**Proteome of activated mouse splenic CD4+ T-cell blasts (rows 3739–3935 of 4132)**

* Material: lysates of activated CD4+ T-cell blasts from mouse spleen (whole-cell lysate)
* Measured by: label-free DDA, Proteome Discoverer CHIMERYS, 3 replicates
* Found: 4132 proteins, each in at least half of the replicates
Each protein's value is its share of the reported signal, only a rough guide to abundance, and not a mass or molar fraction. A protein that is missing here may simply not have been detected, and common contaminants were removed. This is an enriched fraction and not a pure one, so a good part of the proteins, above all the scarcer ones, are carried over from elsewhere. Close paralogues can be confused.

Arfgap1: 3.2 ppm, annotated in: cytoplasm and Golgi; Gpaa1: 3.2 ppm, annotated in: endoplasmic reticulum; Odr4: 3.2 ppm, annotated in: membrane; Plxnb2: 3.2 ppm, annotated in: cell membrane; Ptpre: 3.2 ppm, annotated in: cell membrane and cytoplasm; Zmat2: 3.2 ppm, annotated in: nucleus; Ssr3: 3.2 ppm, annotated in: endoplasmic reticulum; Sel1l: 3.2 ppm, annotated in: endoplasmic reticulum; Abitram: 3.2 ppm, annotated in: nucleus and cell projection; Dctn4: 3.2 ppm, annotated in: cytoplasm and cytoskeleton; Heatr6: 3.2 ppm; Btf3l4: 3.2 ppm; Rlim: 3.2 ppm, annotated in: nucleus; Ankle2: 3.2 ppm, annotated in: endoplasmic reticulum; Micall2: 3.2 ppm, annotated in: cell membrane and cell junction; Coil: 3.2 ppm, annotated in: nucleus and cajal body; Epg5: 3.1 ppm, annotated in: cytoplasm and perinuclear region; Ccdc6: 3.1 ppm, annotated in: cytoplasm and cytoskeleton; Mga: 3.1 ppm, annotated in: nucleus; Cdkn2aip: 3.1 ppm, annotated in: nucleus and nucleoplasm.
Map4k2: 3.1 ppm, annotated in: cytoplasm and basolateral cell membrane; Wwp2: 3.1 ppm, annotated in: nucleus; Amdhd2: 3.1 ppm; Brat1: 3.1 ppm, annotated in: nucleus and cytoplasm; Maip1: 3.1 ppm, annotated in: mitochondrion; Ptprj: 3.1 ppm, annotated in: cell membrane and cell projection; St3gal1: 3.1 ppm, annotated in: Golgi and secreted; Mrfap1: 3.1 ppm, annotated in: nucleus and cytoplasm; Rwdd4: 3.1 ppm; Ikzf3: 3.1 ppm, annotated in: nucleus and cytoplasm; Rnf14: 3.1 ppm, annotated in: cytoplasm and nucleus; Gla: 3.1 ppm, annotated in: lysosome; Pelo: 3.1 ppm, annotated in: cytoplasm; Acyp1: 3.1 ppm; Fosl2: 3.1 ppm, annotated in: nucleus; Slc25a10: 3.1 ppm, annotated in: mitochondrion; Stx17: 3 ppm, annotated in: endoplasmic reticulum and smooth endoplasmic reticulum membrane; Rbm45: 3 ppm, annotated in: cytoplasm and nucleus; Tmem167a: 3 ppm, annotated in: Golgi; Usp34: 3 ppm.
Slc35b2: 3 ppm, annotated in: Golgi; Stk38l: 3 ppm, annotated in: cytoplasm and cytoskeleton; Scrn2: 3 ppm; Treml2: 3 ppm, annotated in: cell membrane; Nt5dc3: 3 ppm; Ghitm: 3 ppm, annotated in: mitochondrion; Ercc4: 3 ppm, annotated in: nucleus and chromosome; Ano10: 3 ppm, annotated in: cell membrane; Diablo: 3 ppm, annotated in: mitochondrion and cytoplasm; Tsr2: 3 ppm; Ralb: 3 ppm, annotated in: cell membrane and midbody; Eci2: 3 ppm, annotated in: mitochondrion and peroxisome; Isg15: 3 ppm, annotated in: cytoplasm and secreted; Cyba: 3 ppm, annotated in: cell membrane; Xrcc1: 3 ppm, annotated in: nucleus and chromosome; Aspscr1: 3 ppm, annotated in: endomembrane system and endoplasmic reticulum; Ccnb2: 3 ppm; Irf2: 3 ppm, annotated in: nucleus; Gstk1: 2.9 ppm, annotated in: mitochondrion; Eya3: 2.9 ppm, annotated in: cytoplasm and nucleus.
Brca1: 2.9 ppm, annotated in: nucleus and chromosome; Arsb: 2.9 ppm, annotated in: lysosome and cell surface; Ttc39c: 2.9 ppm; Arfrp1: 2.9 ppm, annotated in: Golgi; Pms2: 2.9 ppm, annotated in: nucleus; Acp6: 2.9 ppm, annotated in: mitochondrion; Strn3: 2.9 ppm, annotated in: cytoplasm and membrane; Paip2b: 2.8 ppm; Ppp1r14b: 2.8 ppm, annotated in: cytoplasm; Coa7: 2.8 ppm, annotated in: mitochondrion; Dhcr24: 2.8 ppm, annotated in: endoplasmic reticulum and Golgi; Atg5: 2.8 ppm, annotated in: cytoplasm and preautophagosomal structure membrane; Gphn: 2.8 ppm, annotated in: postsynaptic cell membrane and cell membrane; Fos: 2.8 ppm, annotated in: nucleus and endoplasmic reticulum; Haspin: 2.8 ppm, annotated in: nucleus and chromosome; Mvb12a: 2.8 ppm, annotated in: cytoplasm and cytoskeleton; Actr5: 2.8 ppm, annotated in: nucleus; Calu: 2.8 ppm, annotated in: endoplasmic reticulum and Golgi; Clta: 2.8 ppm, annotated in: cytoplasmic vesicle membrane and membrane; Rab9a: 2.8 ppm, annotated in: cell membrane and endoplasmic reticulum.
Slc1a4: 2.8 ppm, annotated in: membrane and melanosome; Phf10: 2.8 ppm, annotated in: nucleus; Ythdf3: 2.8 ppm, annotated in: cytoplasm and cytosol; Trim14: 2.8 ppm, annotated in: mitochondrion and cytoplasmic vesicle; Gramd4: 2.8 ppm, annotated in: mitochondrion and endoplasmic reticulum; Dhx58: 2.8 ppm, annotated in: cytoplasm; Wdr7: 2.8 ppm; Ado: 2.8 ppm; Atp13a3: 2.8 ppm, annotated in: recycling endosome membrane and early endosome membrane; Il3ra: 2.8 ppm, annotated in: cell membrane and endomembrane system; Mblac2: 2.7 ppm, annotated in: endoplasmic reticulum and cell membrane; Hscb: 2.7 ppm, annotated in: cytoplasm and mitochondrion; B3galt4: 2.7 ppm, annotated in: Golgi; Gatb: 2.7 ppm, annotated in: mitochondrion; Cyfip1: 2.7 ppm, annotated in: cytoplasm and perinuclear region; Trim21: 2.7 ppm, annotated in: cytoplasm and cytoplasmic vesicle; Fcho1: 2.7 ppm, annotated in: membrane and clathrin-coated pit; Ddhd2: 2.7 ppm, annotated in: cytoplasm and cytosol; Tbc1d5: 2.7 ppm, annotated in: endosome membrane and cytoplasmic vesicle; Gipc1: 2.7 ppm, annotated in: cytoplasm and membrane.
Mavs: 2.7 ppm, annotated in: mitochondrion and peroxisome; Washc5: 2.7 ppm, annotated in: cytoplasm and cytosol; Znf148: 2.7 ppm, annotated in: nucleus; Gpbp1: 2.7 ppm, annotated in: nucleus; Eef1akmt4: 2.7 ppm; Ammecr1: 2.7 ppm, annotated in: nucleus; Nt5c2: 2.7 ppm, annotated in: cytoplasm and cytosol; Pdcd1: 2.6 ppm, annotated in: cell membrane; Fn1: 2.6 ppm, annotated in: secreted and extracellular space; Taf5: 2.6 ppm, annotated in: nucleus; Plekhf2: 2.6 ppm, annotated in: early endosome membrane and endoplasmic reticulum; Gsk3a: 2.6 ppm; Slc39a10: 2.6 ppm, annotated in: cell membrane and apical cell membrane; Mapk9: 2.6 ppm, annotated in: cytoplasm and nucleus; Rapgef2: 2.6 ppm, annotated in: cytoplasm and perinuclear region; Atr: 2.6 ppm, annotated in: nucleus and chromosome; Mob3a: 2.6 ppm; Tnk2: 2.6 ppm, annotated in: cell membrane and nucleus; Smad4: 2.6 ppm, annotated in: cytoplasm and nucleus; Macrod1: 2.6 ppm, annotated in: nucleus.
Arhgap19: 2.6 ppm; Abhd12: 2.6 ppm, annotated in: endoplasmic reticulum and mitochondrion; Prune1: 2.6 ppm, annotated in: cytoplasm and nucleus; Mettl5: 2.6 ppm, annotated in: nucleus and presynapse; Tia1: 2.6 ppm, annotated in: nucleus and cytoplasm; Arhgap17: 2.6 ppm, annotated in: membrane and cytoplasm; Slc30a5: 2.6 ppm, annotated in: Golgi and cytoplasmic vesicle; Kdm5c: 2.6 ppm, annotated in: nucleus; Syf2: 2.6 ppm, annotated in: nucleus; Map3k4: 2.5 ppm, annotated in: cytoplasm and perinuclear region; Trmt61a: 2.5 ppm, annotated in: nucleus; Prkch: 2.5 ppm, annotated in: cytoplasm; Cwc27: 2.5 ppm, annotated in: nucleus; Ddi2: 2.5 ppm, annotated in: cytoplasm and cytosol; Ppm1b: 2.5 ppm, annotated in: cytoplasm and cytosol; Tmem97: 2.5 ppm, annotated in: rough endoplasmic reticulum membrane and nucleus; Susd3: 2.5 ppm, annotated in: cell membrane; Uprt: 2.5 ppm, annotated in: cytoplasm and nucleus; Spryd4: 2.5 ppm; Pea15: 2.5 ppm, annotated in: cytoplasm.
Gpatch4: 2.5 ppm; Dnajc5: 2.5 ppm, annotated in: cytoplasm and cytosol; Ints6: 2.5 ppm, annotated in: nucleus and chromosome; Arhgap11a: 2.5 ppm, annotated in: nucleus; Kptn: 2.5 ppm, annotated in: lysosome and cell projection; Rnf126: 2.5 ppm, annotated in: cytoplasm and nucleus; Noa1: 2.5 ppm, annotated in: mitochondrion; Sidt1: 2.5 ppm, annotated in: membrane; Cdc123: 2.5 ppm, annotated in: cytoplasm; Aasdhppt: 2.4 ppm, annotated in: cytoplasm and cytosol; Cdc34: 2.4 ppm, annotated in: cytoplasm and nucleus; H2-T23: 2.4 ppm, annotated in: membrane; Trim34a: 2.4 ppm, annotated in: cytoplasm and mitochondrion; Ctnna1: 2.4 ppm, annotated in: cytoplasm and cytoskeleton; Zc3h13: 2.4 ppm, annotated in: nucleus and nucleoplasm; Usf2: 2.4 ppm, annotated in: nucleus; Mrpl51: 2.4 ppm, annotated in: mitochondrion; Kif18b: 2.4 ppm, annotated in: nucleus and cytoplasm; Camk2g: 2.4 ppm, annotated in: sarcoplasmic reticulum membrane; Fbxw11: 2.4 ppm, annotated in: cytoplasm and nucleus.
Brcc3: 2.4 ppm, annotated in: nucleus and cytoplasm; Cyb5r1: 2.4 ppm, annotated in: membrane; Golga2: 2.4 ppm, annotated in: Golgi and endoplasmic reticulum; Cyth4: 2.4 ppm, annotated in: cell membrane; Stx18: 2.4 ppm, annotated in: endoplasmic reticulum and Golgi; Terf1: 2.4 ppm, annotated in: nucleus and chromosome; Rexo4: 2.4 ppm, annotated in: nucleus and nucleolus; Atm: 2.3 ppm, annotated in: nucleus and cytoplasmic vesicle; Mrpl38: 2.3 ppm, annotated in: mitochondrion; Ubac2: 2.3 ppm, annotated in: endoplasmic reticulum; Nsd2: 2.3 ppm, annotated in: nucleus and chromosome; Trappc6b: 2.3 ppm, annotated in: Golgi and endoplasmic reticulum; Stard4: 2.3 ppm; Spg11: 2.3 ppm, annotated in: cytoplasm and cytosol; Smg9: 2.3 ppm; Tor1b: 2.3 ppm, annotated in: endoplasmic reticulum and nucleus; Ythdf1: 2.3 ppm, annotated in: cytoplasm and p-body; Cryzl1: 2.3 ppm, annotated in: early endosome; Wdr90: 2.3 ppm, annotated in: cytoplasm and cytoskeleton; Comtd1: 2.3 ppm, annotated in: membrane.
Uxs1: 2.3 ppm, annotated in: Golgi; Ndufaf1: 2.3 ppm, annotated in: mitochondrion; Ugdh: 2.3 ppm; Tdp1: 2.3 ppm, annotated in: nucleus and cytoplasm; Hus1: 2.3 ppm, annotated in: nucleus and cytoplasm; Slc35f2: 2.3 ppm, annotated in: membrane; Pde7a: 2.3 ppm, annotated in: cytoplasm and cytosol; Abhd17a: 2.3 ppm, annotated in: cell membrane and endosome membrane; B3galt6: 2.3 ppm, annotated in: Golgi; Serpinb1a: 2.3 ppm, annotated in: secreted and cytoplasm; Irf2bpl: 2.3 ppm, annotated in: nucleus; Lias: 2.3 ppm, annotated in: mitochondrion; Rab11a: 2.2 ppm, annotated in: cell membrane and endosome membrane; Klrk1: 2.2 ppm, annotated in: cell membrane; Crtap: 2.2 ppm, annotated in: secreted and extracellular space; Derpc: 2.2 ppm, annotated in: nucleus; Fry: 2.2 ppm, annotated in: cytoplasm and cytoskeleton.